## Lebercilin (LCA5) interactome in TTC30A/TTC30B double knockout human HEK293T cells, compared with a RAF1 control bait

TTC30A and TTC30B are paralogous subunits of intraflagellar transport complex B. Cells lacking both fail to build cilia. Strep/FLAG-tagged lebercilin (LCA5), which associates with IFT complexes, was expressed in a CRISPR/Cas9 double knockout clone of HEK293T cells and purified on Strep-Tactin. Tagged RAF1 served as the nonspecific control.

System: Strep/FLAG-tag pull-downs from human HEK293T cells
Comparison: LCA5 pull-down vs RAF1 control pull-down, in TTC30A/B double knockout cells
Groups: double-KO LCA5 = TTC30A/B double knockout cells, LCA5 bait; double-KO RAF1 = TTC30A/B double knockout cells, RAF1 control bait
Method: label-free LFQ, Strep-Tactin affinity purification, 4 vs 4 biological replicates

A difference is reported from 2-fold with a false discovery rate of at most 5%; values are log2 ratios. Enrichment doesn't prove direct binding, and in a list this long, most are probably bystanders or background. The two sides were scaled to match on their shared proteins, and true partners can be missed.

Of 1923 proteins tested, 122 were enriched.

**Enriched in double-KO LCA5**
LCA5 Lebercilin — +12.9, 4/4 agree
IFT80 Intraflagellar transport protein 80 homolog — +11.4, 4/4 agree
IFT81 Intraflagellar transport protein 81 homolog — +10.1, 4/4 agree
IFT57 Intraflagellar transport protein 57 homolog — +10.0, 4/4 agree
IFT172 Intraflagellar transport protein 172 homolog — +9.3, 4/4 agree
IFT88 Intraflagellar transport protein 88 homolog — +8.8, 4/4 agree
IFT46 Intraflagellar transport protein 46 homolog — +7.9, 4/4 agree
MKLN1 Muskelin — +7.4, 4/4 agree
GID8 Glucose-induced degradation protein 8 homolog — +7.2, 4/4 agree
RMND5A E3 ubiquitin-protein transferase RMND5A — +7.1, 4/4 agree
VWA8 von Willebrand factor A domain-containing protein 8 — +7.1, 4/4 agree
IFT74 Intraflagellar transport protein 74 homolog — +6.9, 4/4 agree
ARMC8 Armadillo repeat-containing protein 8 — +6.4, 4/4 agree
TRAF3IP1 TRAF3-interacting protein 1 — +6.2, 4/4 agree
DYNLL1 Dynein light chain 1, cytoplasmic — +6.1, 4/4 agree
MAEA E3 ubiquitin-protein transferase MAEA — +5.8, 4/4 agree
DYNLL2 Dynein light chain 2, cytoplasmic — +5.8, 4/4 agree
IFT56 Intraflagellar transport protein 56 — +5.6, 4/4 agree
ELOA Elongin-A — +5.6, 4/4 agree
RANBP10 Ran-binding protein 10 — +5.3, 4/4 agree
WDR19 WD repeat-containing protein 19 — +5.0, 4/4 agree
RANBP9 Ran-binding protein 9 — +4.9, 4/4 agree
IFT25 Intraflagellar transport protein 25 homolog — +4.3, 4/4 agree
IFT27 Intraflagellar transport protein 27 homolog — +4.3, 4/4 agree
WDR26 WD repeat-containing protein 26 — +3.7, 4/4 agree
MID1IP1 Mid1-interacting protein 1 — +3.5, 4/4 agree
CSNK2A1/CSNK2A3 Casein kinase II subunit alpha — +3.5, 4/4 agree
PGAM5 Serine/threonine-protein phosphatase PGAM5, mitochondrial — +3.4, 4/4 agree
CEP170 Centrosomal protein of 170 kDa — +3.3, 4/4 agree
CSNK2B Casein kinase II subunit beta — +3.0, 4/4 agree
CSNK2A2 Casein kinase II subunit alpha' — +2.8, 4/4 agree
MRPS9 Small ribosomal subunit protein uS9m — +2.3, 4/4 agree
USP9X Ubiquitin carboxyl-terminal hydrolase 9X — +2.3, 4/4 agree
ACAD11 Acyl-CoA dehydrogenase family member 11 — +2.3, 4/4 agree
PLOD3 Multifunctional procollagen lysine hydroxylase and glycosyltransferase LH3 — +2.2, 4/4 agree
COLGALT1 Procollagen galactosyltransferase 1 — +2.2, 4/4 agree
HTRA2 Serine protease HTRA2, mitochondrial — +2.2, 4/4 agree
MRPS28 Small ribosomal subunit protein bS1m — +2.2, 4/4 agree
ACACA Acetyl-CoA carboxylase 1 — +2.1, 4/4 agree
MRPS33 Small ribosomal subunit protein mS33 — +2.1, 4/4 agree
TFIP11 Tuftelin-interacting protein 11 — +2.1, 4/4 agree
MRPS34 Small ribosomal subunit protein mS34 — +2.0, 4/4 agree
MRPS21 Small ribosomal subunit protein bS21m — +2.0, 4/4 agree
MRPS5 Small ribosomal subunit protein uS5m — +2.0, 4/4 agree
RPS21 Small ribosomal subunit protein eS21 — +2.0, 4/4 agree
TRIM41 E3 ubiquitin-protein ligase TRIM41 — +2.0, 4/4 agree
KEAP1 Kelch-like ECH-associated protein 1 — +2.0, 4/4 agree
MRPS14 Small ribosomal subunit protein uS14m — +1.9, 4/4 agree
MRPS31 Small ribosomal subunit protein mS31 — +1.9, 4/4 agree
MRPS17 Small ribosomal subunit protein uS17m — +1.9, 4/4 agree
MRPS22 Small ribosomal subunit protein mS22 — +1.9, 4/4 agree
CLINT1 Clathrin interactor 1 — +1.9, 4/4 agree
MRPS11 Small ribosomal subunit protein uS11m — +1.9, 4/4 agree
MRPS7 Small ribosomal subunit protein uS7m — +1.8, 4/4 agree
MRPS10 Small ribosomal subunit protein uS10m — +1.8, 4/4 agree
MRPS26 Small ribosomal subunit protein mS26 — +1.8, 4/4 agree
DAP3 Small ribosomal subunit protein mS29 — +1.8, 4/4 agree
MRPS2 Small ribosomal subunit protein uS2m — +1.8, 4/4 agree
MRPS23 Small ribosomal subunit protein mS23 — +1.8, 4/4 agree
MRPS35 Small ribosomal subunit protein mS35 — +1.8, 4/4 agree
MRPS25 Small ribosomal subunit protein mS25 — +1.7, 4/4 agree
RPS18 Small ribosomal subunit protein uS13 — +1.7, 4/4 agree
PTCD3 Small ribosomal subunit protein mS39 — +1.7, 4/4 agree
RPSA Small ribosomal subunit protein uS2 — +1.7, 4/4 agree
MRPS24 Small ribosomal subunit protein uS3m — +1.6, 4/4 agree
RADX RPA-related protein RADX — +1.6, 4/4 agree
CLTC Clathrin heavy chain 1 — +1.6, 4/4 agree
MRPS18B Small ribosomal subunit protein mS40 — +1.6, 4/4 agree
RACK1 Small ribosomal subunit protein RACK1 — +1.6, 4/4 agree
RPS2 Small ribosomal subunit protein uS5 — +1.6, 4/4 agree
RPS25 Small ribosomal subunit protein eS25 — +1.5, 4/4 agree
RPS20 Small ribosomal subunit protein uS10 — +1.5, 4/4 agree
MRPS15 Small ribosomal subunit protein uS15m — +1.5, 4/4 agree
PLOD1 Procollagen-lysine,2-oxoglutarate 5-dioxygenase 1 — +1.5, 4/4 agree
RPS15 Small ribosomal subunit protein uS19 — +1.5, 4/4 agree
ATP5F1D ATP synthase F(1) complex subunit delta, mitochondrial — +1.4, 2/2 agree
MRPS27 Small ribosomal subunit protein mS27 — +1.4, 4/4 agree
MRPS6 Small ribosomal subunit protein bS6m — +1.4, 4/4 agree
RPS28 Small ribosomal subunit protein eS28 — +1.3, 4/4 agree
RPS17 Small ribosomal subunit protein eS17 — +1.3, 4/4 agree
DHX57 Putative ATP-dependent RNA helicase DHX57 — +1.3, 4/4 agree
RPS10/RPS10P5 Small ribosomal subunit protein eS10 — +1.3, 4/4 agree
CLTA Clathrin light chain A — +1.3, 4/4 agree
RPS19 Small ribosomal subunit protein eS19 — +1.3, 4/4 agree
RPL17 Large ribosomal subunit protein uL22 — +1.3, 4/4 agree
RPS12 Small ribosomal subunit protein eS12 — +1.2, 4/4 agree
RPS5 Small ribosomal subunit protein uS7 — +1.2, 4/4 agree
YWHAQ 14-3-3 protein theta — +1.2, 4/4 agree
RPL19 Large ribosomal subunit protein eL19 — +1.2, 4/4 agree
H1-2 Histone H1.2 — +1.2, 4/4 agree
CCDC6 Coiled-coil domain-containing protein 6 — +1.2, 3/3 agree
RPS3 Small ribosomal subunit protein uS3 — +1.2, 4/4 agree
RPS6 Small ribosomal subunit protein eS6 — +1.2, 4/4 agree
RPS3A Small ribosomal subunit protein eS1 — +1.1, 4/4 agree
RPS16 Small ribosomal subunit protein uS9 — +1.1, 4/4 agree
BRCC3 Lys-63-specific deubiquitinase BRCC36 — +1.1, 4/4 agree
H1-10 Histone H1.10 — +1.1, 4/4 agree
RPS24 Small ribosomal subunit protein eS24 — +1.1, 4/4 agree
DHX30 ATP-dependent RNA helicase DHX30 — +1.1, 4/4 agree
RPS4X Small ribosomal subunit protein eS4, X isoform — +1.1, 4/4 agree
HSPA5 Endoplasmic reticulum chaperone BiP — +1.1, 4/4 agree
SEPTIN10 Septin-10 — +1.1, 3/3 agree
RPS9 Small ribosomal subunit protein uS4 — +1.0, 4/4 agree
RPL35 Large ribosomal subunit protein uL29 — +1.0, 4/4 agree

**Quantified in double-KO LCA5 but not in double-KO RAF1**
IFT20 Intraflagellar transport protein 20 homolog — 4/4 replicates
TRIM27 Zinc finger protein RFP — 4/4 replicates
NKTR NK-tumor recognition protein — 4/4 replicates
WDR35 WD repeat-containing protein 35 — 4/4 replicates
TRAF7 E3 ubiquitin-protein ligase TRAF7 — 4/4 replicates
YPEL5 Protein yippee-like 5 — 4/4 replicates
TTC21B Tetratricopeptide repeat protein 21B — 4/4 replicates
SSNA1 Microtubule nucleation factor SSNA1 — 4/4 replicates
GID4 Glucose-induced degradation protein 4 homolog — 4/4 replicates
PIP4K2B Phosphatidylinositol 5-phosphate 4-kinase type-2 beta — 4/4 replicates
COMMD3 COMM domain-containing protein 3 — 4/4 replicates
EPB41L5 Band 4.1-like protein 5 — 4/4 replicates
MT-ND4 NADH-ubiquinone oxidoreductase chain 4 — 4/4 replicates
TULP3 Tubby-related protein 3 — 4/4 replicates
KRI1 Protein KRI1 homolog — 4/4 replicates
GNL3 Guanine nucleotide-binding protein-like 3 — 4/4 replicates
FECH Ferrochelatase, mitochondrial — 4/4 replicates
CCDC12 Coiled-coil domain-containing protein 12 — 4/4 replicates

Even with both TTC30 paralogues gone, LCA5 co-purifies many IFT-B subunits, including IFT88, IFT81, IFT80, IFT172 and IFT57. The IFT-A subunits WDR19, WDR35 and TTC21B, and the CTLH ubiquitin ligase complex (GID8, MKLN1, RMND5A, ARMC8, MAEA, RANBP9, RANBP10, WDR26, YPEL5, GID4), are also enriched. A few mitochondrial ribosomal proteins and BiP show small enrichments that are probably background.